## Sus scrofa CCDC50 – Coiled-coil domain containing 50

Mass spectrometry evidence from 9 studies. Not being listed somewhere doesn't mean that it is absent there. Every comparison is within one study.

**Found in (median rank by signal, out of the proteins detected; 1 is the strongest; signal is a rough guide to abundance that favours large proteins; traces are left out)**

* caudate nucleus | rank 1500 of 5100 (1 study)
* lung | rank 2400 of 4600 (1 study)
* duodenum | rank 2400 of 3500 (1 study)
* pancreas | rank 3200 of 6000 (1 study)
* liver | rank 3400 of 5600 (1 study)
* endometrium | rank 3300 of 5100 (1 study)
* anterior pituitary cells | rank 3700 of 6400 (1 study)
* longissimus dorsi muscle | rank 3300 of 5100 (1 study)
* pancreatic ductal organoids | rank 4700 of 8300 (1 study)